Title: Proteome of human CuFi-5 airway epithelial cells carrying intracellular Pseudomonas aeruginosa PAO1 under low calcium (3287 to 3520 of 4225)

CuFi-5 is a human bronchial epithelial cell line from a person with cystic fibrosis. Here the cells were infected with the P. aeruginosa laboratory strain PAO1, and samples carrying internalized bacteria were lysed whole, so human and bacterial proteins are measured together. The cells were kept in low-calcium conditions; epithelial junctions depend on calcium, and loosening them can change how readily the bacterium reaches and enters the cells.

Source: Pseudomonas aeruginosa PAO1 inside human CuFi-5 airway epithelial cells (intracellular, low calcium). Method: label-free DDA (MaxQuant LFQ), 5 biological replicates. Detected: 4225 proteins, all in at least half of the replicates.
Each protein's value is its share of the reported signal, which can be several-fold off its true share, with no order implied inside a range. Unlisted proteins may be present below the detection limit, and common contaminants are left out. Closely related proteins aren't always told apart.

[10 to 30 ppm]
ABCC1 (Multidrug resistance-associated protein 1) from Homo sapiens; ABCE1 (ATP-binding cassette sub-family E member 1) from Homo sapiens; ABHD11 (sn-1-specific diacylglycerol lipase ABHD11) from Homo sapiens; ACP2 (Lysosomal acid phosphatase) from Homo sapiens; AIMP1 (Aminoacyl tRNA synthase complex-interacting multifunctional protein 1) from Homo sapiens; ANXA11 (Annexin A11) from Homo sapiens; AP2A1 (AP-2 complex subunit alpha-1) from Homo sapiens; AP3M1 (AP-3 complex subunit mu-1) from Homo sapiens; apaH (Bis(5'-nucleosyl)-tetraphosphatase, symmetrical) from Pseudomonas aeruginosa; APLP2 (Amyloid beta precursor like protein 2) from Homo sapiens; APOL2 (Apolipoprotein L2) from Homo sapiens; AREG (Amphiregulin) from Homo sapiens; ARL3 (ADP-ribosylation factor-like protein 3) from Homo sapiens; ATL2 (Atlastin-2) from Homo sapiens; ATP6AP2 (Renin receptor) from Homo sapiens; AUP1 (Lipid droplet-regulating VLDL assembly factor AUP1) from Homo sapiens.
BCKDHB (2-oxoisovalerate dehydrogenase subunit beta, mitochondrial) from Homo sapiens; betI (HTH-type transcriptional regulator BetI) from Pseudomonas aeruginosa; BLVRB (Flavin reductase (NADPH)) from Homo sapiens; CD276 (CD276 antigen) from Homo sapiens; CDIPT (CDP-diacylglycerol--inositol 3-phosphatidyltransferase) from Homo sapiens; CLASP1 (CLIP-associating protein 1) from Homo sapiens; CNN3 (Calponin-3) from Homo sapiens; COL4A1 (Collagen alpha-1(IV) chain) from Homo sapiens; COPE (Coatomer subunit epsilon) from Homo sapiens; COPS4 (COP9 signalosome complex subunit 4) from Homo sapiens; CPSF2 (Cleavage and polyadenylation specificity factor subunit 2) from Homo sapiens; CSTF2 (Cleavage stimulation factor subunit 2) from Homo sapiens; cyaY (Iron-sulfur cluster assembly protein CyaY) from Pseudomonas aeruginosa; CYFIP1 (Cytoplasmic FMR1-interacting protein 1) from Homo sapiens; CYP20A1 (Cytochrome P450 20A1) from Homo sapiens; cysQ (3'(2'),5'-bisphosphate nucleotidase CysQ) from Pseudomonas aeruginosa.
dauB (NAD(P)H-dependent anabolic L-arginine dehydrogenase DauB) from Pseudomonas aeruginosa; DBT (Lipoamide acyltransferase component of branched-chain alpha-keto acid dehydrogenase complex, mitochondrial) from Homo sapiens; DDX50 (ATP-dependent RNA helicase DDX50) from Homo sapiens; DEGS1 (Sphingolipid delta(4)-desaturase DES1) from Homo sapiens; desT (DesT) from Pseudomonas aeruginosa; DGKA (Diacylglycerol kinase alpha) from Homo sapiens; DNAJB1 (DnaJ homolog subfamily B member 1) from Homo sapiens; DNAJB12 (DnaJ homolog subfamily B member 12) from Homo sapiens; DNAJC13 (DnaJ homolog subfamily C member 13) from Homo sapiens; dnr (Transcriptional regulator Dnr) from Pseudomonas aeruginosa; DYNC1LI2 (Cytoplasmic dynein 1 light intermediate chain 2) from Homo sapiens; eagT6 (Effector EagT6) from Pseudomonas aeruginosa; EIF2S2 (Eukaryotic translation initiation factor 2 subunit 2) from Homo sapiens; EIF3G (Eukaryotic translation initiation factor 3 subunit G) from Homo sapiens; EIF3L (Eukaryotic translation initiation factor 3 subunit L) from Homo sapiens; EIF3M (Eukaryotic translation initiation factor 3 subunit M) from Homo sapiens.
EIF4E (Eukaryotic translation initiation factor 4E) from Homo sapiens; EIF5B (Eukaryotic translation initiation factor 5B) from Homo sapiens; ENDOD1 (Endonuclease domain-containing 1 protein) from Homo sapiens; ERMP1 (Endoplasmic reticulum metallopeptidase 1) from Homo sapiens; ESD (S-formylglutathione hydrolase) from Homo sapiens; EZR (Ezrin) from Homo sapiens; fabF2 (3-oxoacyl-[acyl-carrier-protein] synthase 2) from Pseudomonas aeruginosa; fadH1 (2,4-dienoyl-CoA reductase FadH1) from Pseudomonas aeruginosa; FAM210B (Protein FAM210B, mitochondrial) from Homo sapiens; FASTKD2 (FAST kinase domain-containing protein 2, mitochondrial) from Homo sapiens; FASTKD5 (FAST kinase domain-containing protein 5, mitochondrial) from Homo sapiens; FBLIM1 (Filamin-binding LIM protein 1) from Homo sapiens; flgI (Flagellar P-ring protein) from Pseudomonas aeruginosa; FNDC3A (Fibronectin type-III domain-containing protein 3A) from Homo sapiens; ftsK (DNA translocase FtsK) from Pseudomonas aeruginosa; fumC1 (Fumarate hydratase class II 1) from Pseudomonas aeruginosa.
GADD45GIP1 (Large ribosomal subunit protein mL64) from Homo sapiens; gcdH (glutaryl-CoA dehydrogenase (ETF)) from Pseudomonas aeruginosa; gcvP1 (Glycine dehydrogenase (decarboxylating) 1) from Pseudomonas aeruginosa; gcvT2 (aminomethyltransferase) from Pseudomonas aeruginosa; GNAQ (Guanine nucleotide-binding protein G(q) subunit alpha) from Homo sapiens; GNPNAT1 (Glucosamine 6-phosphate N-acetyltransferase) from Homo sapiens; GSR (Glutathione reductase, mitochondrial) from Homo sapiens; GTPBP10 (GTP-binding protein 10) from Homo sapiens; HK2 (Hexokinase-2) from Homo sapiens; holB (DNA polymerase III subunit delta') from Pseudomonas aeruginosa; HTATIP2 (Protein HTATIP2) from Homo sapiens; HTATSF1 (17S U2 SnRNP complex component HTATSF1) from Homo sapiens; INA (Alpha-internexin) from Homo sapiens; ispA (Geranyltranstransferase) from Pseudomonas aeruginosa; ITGB5 (Integrin beta-5) from Homo sapiens; JPT1 (Jupiter microtubule associated homolog 1) from Homo sapiens.
KIF20A (Kinesin-like protein KIF20A) from Homo sapiens; KIFC1 (Kinesin-like protein KIFC1) from Homo sapiens; LARS2 (Leucine--tRNA ligase, mitochondrial) from Homo sapiens; lpxL (Lipid A biosynthesis acyltransferase) from Pseudomonas aeruginosa; LRP1 (Prolow-density lipoprotein receptor-related protein 1) from Homo sapiens; LRRC8A (Volume-regulated anion channel subunit LRRC8A) from Homo sapiens; LSM4 (U6 snRNA-associated Sm-like protein LSm4) from Homo sapiens; LUZP1 (Leucine zipper protein 1) from Homo sapiens; LYPLA2 (Acyl-protein thioesterase 2) from Homo sapiens; MAP1LC3B/MAP1LC3B2 (Microtubule-associated protein 1 light chain 3 beta) from Homo sapiens; mcpN (Methyl-accepting chemotaxis protein McpN) from Pseudomonas aeruginosa; MGAT2 (Alpha-1,6-mannosyl-glycoprotein 2-beta-N-acetylglucosaminyltransferase) from Homo sapiens; moeB (Molybdopterin-synthase adenylyltransferase) from Pseudomonas aeruginosa; MRPL42 (Large ribosomal subunit protein mL42) from Homo sapiens; MRPL48 (Large ribosomal subunit protein mL48) from Homo sapiens; MTIF2 (Translation initiation factor IF-2, mitochondrial) from Homo sapiens.
mucB (Sigma factor AlgU regulatory protein MucB) from Pseudomonas aeruginosa; murB (UDP-N-acetylenolpyruvoylglucosamine reductase) from Pseudomonas aeruginosa; MYO6 (Unconventional myosin-VI) from Homo sapiens; nadD (Probable nicotinate-nucleotide adenylyltransferase) from Pseudomonas aeruginosa; nalD (NalD) from Pseudomonas aeruginosa; narL (Two-component response regulator NarL) from Pseudomonas aeruginosa; NARS1 (Asparagine--tRNA ligase, cytoplasmic) from Homo sapiens; NAXE (NAD(P)H-hydrate epimerase) from Homo sapiens; ndh (NADH dehydrogenase) from Pseudomonas aeruginosa; NELFCD (Negative elongation factor C/D) from Homo sapiens; nhaP (Na(+)/H(+) antiporter NhaP) from Pseudomonas aeruginosa; NIPSNAP1 (Protein NipSnap homolog 1) from Homo sapiens; NLN (Neurolysin, mitochondrial) from Homo sapiens; NOP16 (Nucleolar protein 16) from Homo sapiens; NOP9 (Nucleolar protein 9) from Homo sapiens; NSF (Vesicle-fusing ATPase) from Homo sapiens.
NUP43 (Nucleoporin Nup43) from Homo sapiens; PA0046 (DUF4810 domain-containing protein) from Pseudomonas aeruginosa; PA0328 (Autotransporter domain-containing protein) from Pseudomonas aeruginosa; PA0436 (Probable transcriptional regulator) from Pseudomonas aeruginosa; PA0715 (RNA-directed DNA polymerase) from Pseudomonas aeruginosa; PA0840 (Probable oxidoreductase) from Pseudomonas aeruginosa; PA1015 (HTH-type transcriptional repressor AllR) from Pseudomonas aeruginosa; PA1204 (NAD(P)H-dependent FMN reductase PA1204) from Pseudomonas aeruginosa; PA1504 (Probable transcriptional regulator) from Pseudomonas aeruginosa; PA1810 (Probable binding protein component of ABC transporter) from Pseudomonas aeruginosa; PA1840 (DUF1883 domain-containing protein) from Pseudomonas aeruginosa; PA1926 (YcaO domain-containing protein) from Pseudomonas aeruginosa; PA2110 (Carboxyltransferase domain-containing protein) from Pseudomonas aeruginosa; PA2197 (Enoyl reductase (ER) domain-containing protein) from Pseudomonas aeruginosa; PA2530 (Metalloprotease TldD/E C-terminal domain-containing protein) from Pseudomonas aeruginosa; PA2613 (Replication-associated recombination protein A) from Pseudomonas aeruginosa.
PA2725 (Probable chaperone) from Pseudomonas aeruginosa; PA2730 (HrgA protein) from Pseudomonas aeruginosa; PA2793 (Lipoprotein) from Pseudomonas aeruginosa; PA2820 (Uncharacterized protein) from Pseudomonas aeruginosa; PA2841 (Enoyl-CoA hydratase EchA19) from Pseudomonas aeruginosa; PA2871 (Acyl-CoA thioesterase II) from Pseudomonas aeruginosa; PA2875 (AAA family ATPase) from Pseudomonas aeruginosa; PA2988 (Lipoprotein-releasing ABC transporter permease subunit) from Pseudomonas aeruginosa; PA2993 (FAD:protein FMN transferase) from Pseudomonas aeruginosa; PA3312 (Probable 3-hydroxyisobutyrate dehydrogenase) from Pseudomonas aeruginosa; PA3631 (Selenium metabolism membrane protein YedE/FdhT) from Pseudomonas aeruginosa; PA3694 (Lipoprotein) from Pseudomonas aeruginosa; PA3896 (Probable 2-hydroxyacid dehydrogenase) from Pseudomonas aeruginosa; PA3919 (PIN domain-containing protein) from Pseudomonas aeruginosa; PA3934 (Oligopeptide transporter, OPT family) from Pseudomonas aeruginosa; PA3998 (UPF0250 protein PA3998) from Pseudomonas aeruginosa.
PA4679 (Protein TonB) from Pseudomonas aeruginosa; PA4916 (Nudix hydrolase domain-containing protein) from Pseudomonas aeruginosa; PA4933 (Transmembrane protein) from Pseudomonas aeruginosa; PA5006 (Serine/threonine protein kinase) from Pseudomonas aeruginosa; PA5133 (M23ase beta-sheet core domain-containing protein) from Pseudomonas aeruginosa; PA5229 (EVE domain-containing protein) from Pseudomonas aeruginosa; PA5309 (Probable oxidoreductase) from Pseudomonas aeruginosa; PA5422 (Putative glucose-6-phosphate 1-epimerase) from Pseudomonas aeruginosa; PAK1IP1 (p21-activated protein kinase-interacting protein 1) from Homo sapiens; PDP1 ([Pyruvate dehydrogenase [acetyl-transferring]]-phosphatase 1, mitochondrial) from Homo sapiens; pdxA (4-hydroxythreonine-4-phosphate dehydrogenase) from Pseudomonas aeruginosa; pdxY (Pyridoxal kinase PdxY) from Pseudomonas aeruginosa; PEX14 (Peroxisomal membrane protein PEX14) from Homo sapiens; PHF6 (PHD finger protein 6) from Homo sapiens; PLD3 (5'-3' exonuclease PLD3) from Homo sapiens; plsB (Glycerol-3-phosphate acyltransferase) from Pseudomonas aeruginosa.
PNO1 (RNA-binding protein PNO1) from Homo sapiens; POLR2E (DNA-directed RNA polymerases I, II, and III subunit RPABC1) from Homo sapiens; POP1 (Ribonucleases P/MRP protein subunit POP1) from Homo sapiens; popB (Translocator protein PopB) from Pseudomonas aeruginosa; PPP1CC (Serine/threonine-protein phosphatase PP1-gamma catalytic subunit) from Homo sapiens; PPP2R2A (Serine/threonine-protein phosphatase 2A 55 kDa regulatory subunit B alpha isoform) from Homo sapiens; PRCP (Lysosomal Pro-X carboxypeptidase) from Homo sapiens; PRKACB (cAMP-dependent protein kinase catalytic subunit beta) from Homo sapiens; PRKAR2A (cAMP-dependent protein kinase type II-alpha regulatory subunit) from Homo sapiens; PRORP (Mitochondrial ribonuclease P catalytic subunit) from Homo sapiens; pslF (PslF) from Pseudomonas aeruginosa; PTPRK (Protein-tyrosine-phosphatase) from Homo sapiens; PUM3 (Pumilio homolog 3) from Homo sapiens; pvdP (PvdP) from Pseudomonas aeruginosa; quiP (Acyl-homoserine lactone acylase QuiP) from Pseudomonas aeruginosa; RAVER1 (Ribonucleoprotein PTB-binding 1) from Homo sapiens.
RBMS2 (RNA-binding motif, single-stranded-interacting protein 2) from Homo sapiens; RDH14 (Retinol dehydrogenase 14) from Homo sapiens; RFC1 (Replication factor C subunit 1) from Homo sapiens; RFT1 (Man(5)GlcNAc(2)-PP-dolichol translocation protein RFT1) from Homo sapiens; rlmH (Ribosomal RNA large subunit methyltransferase H) from Pseudomonas aeruginosa; RMDN3 (Regulator of microtubule dynamics protein 3) from Homo sapiens; rocA1 (Two-component response regulator RocA1) from Pseudomonas aeruginosa; RPRD1B (Regulation of nuclear pre-mRNA domain-containing protein 1B) from Homo sapiens; RRAGC (Ras-related GTP-binding protein C) from Homo sapiens; rrmA (rRNA methyltransferase) from Pseudomonas aeruginosa; RRP8 (Ribosomal RNA-processing protein 8) from Homo sapiens; rsmB (Ribosomal RNA small subunit methyltransferase B) from Pseudomonas aeruginosa; S100A8 (Protein S100-A8) from Homo sapiens; SCAF4 (SR-related and CTD-associated factor 4) from Homo sapiens; SEC23A (Protein transport protein Sec23A) from Homo sapiens; SEL1L (Protein sel-1 homolog 1) from Homo sapiens.
SELENBP1 (Methanethiol oxidase) from Homo sapiens; SERPINB6 (Serpin B6) from Homo sapiens; SLC7A1 (High affinity cationic amino acid transporter 1) from Homo sapiens; SMARCB1 (SWI/SNF-related matrix-associated actin-dependent regulator of chromatin subfamily B member 1) from Homo sapiens; SMARCE1 (SWI/SNF-related matrix-associated actin-dependent regulator of chromatin subfamily E member 1) from Homo sapiens; SMPD4 (Sphingomyelin phosphodiesterase 4) from Homo sapiens; SP110 (Sp110 nuclear body protein) from Homo sapiens; SRI (Sorcin) from Homo sapiens; SRP54 (Signal recognition particle subunit SRP54) from Homo sapiens; STAU1 (Double-stranded RNA-binding protein Staufen homolog 1) from Homo sapiens; STIM1 (Stromal interaction molecule 1) from Homo sapiens; STK24 (Serine/threonine-protein kinase 24) from Homo sapiens; SUN2 (SUN domain-containing protein 2) from Homo sapiens; SURF6 (Surfeit locus protein 6) from Homo sapiens; TEX10 (Testis-expressed protein 10) from Homo sapiens; TEX264 (Testis-expressed protein 264) from Homo sapiens.
TGOLN2 (Trans-Golgi network integral membrane protein 2) from Homo sapiens; TMA16 (Translation machinery-associated protein 16) from Homo sapiens; TNS3 (Tensin-3) from Homo sapiens; TP63 (Tumor protein 63) from Homo sapiens; trmD (tRNA (guanine-N(1)-)-methyltransferase) from Pseudomonas aeruginosa; TSR1 (Pre-rRNA-processing protein TSR1 homolog) from Homo sapiens; TYMP (Thymidine phosphorylase) from Homo sapiens; UBA2 (SUMO-activating enzyme subunit 2) from Homo sapiens; ubiH (UbiH protein) from Pseudomonas aeruginosa; UBR5 (E3 ubiquitin-protein ligase UBR5) from Homo sapiens; UFL1 (E3 UFM1-protein ligase 1) from Homo sapiens; UFM1 (Ubiquitin-fold modifier 1) from Homo sapiens; UMPS (Uridine 5'-monophosphate synthase) from Homo sapiens; UPF1 (Regulator of nonsense transcripts 1) from Homo sapiens; USO1 (General vesicular transport factor p115) from Homo sapiens; UTP3 (Something about silencing protein 10) from Homo sapiens.
UTP6 (U3 small nucleolar RNA-associated protein 6 homolog) from Homo sapiens; uvrB (UvrABC system protein B) from Pseudomonas aeruginosa; VCAN (Versican core protein) from Homo sapiens; WDR74 (WD repeat-containing protein 74) from Homo sapiens; wspR (diguanylate cyclase) from Pseudomonas aeruginosa; YARS1 (Tyrosine--tRNA ligase, cytoplasmic) from Homo sapiens; YME1L1 (ATP-dependent zinc metalloprotease YME1L1) from Homo sapiens; ZC3H14 (Zinc finger CCCH domain-containing protein 14) from Homo sapiens; ZFPL1 (Zinc finger protein-like 1) from Homo sapiens; ZNF326 (DBIRD complex subunit ZNF326) from Homo sapiens.